== Os06g0609600 – Os06g0609600 protein in Oryza sativa [Q69V45] ==

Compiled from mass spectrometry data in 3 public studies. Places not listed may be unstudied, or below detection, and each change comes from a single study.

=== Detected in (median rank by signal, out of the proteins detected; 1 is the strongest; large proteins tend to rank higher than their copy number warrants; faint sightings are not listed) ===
  shoot (Oryza sativa with Rhizoctonia solani) — rank 2600 of 4300 (1 study)
  shoot — rank 2900 of 4300 (1 study)
  seed — rank 3500 of 6000 (1 study)
  leaf — rank 3900 of 6200 (1 study)

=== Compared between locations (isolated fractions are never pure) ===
  seed vs leaf [Oryza sativa]: 3.3× higher (n=3)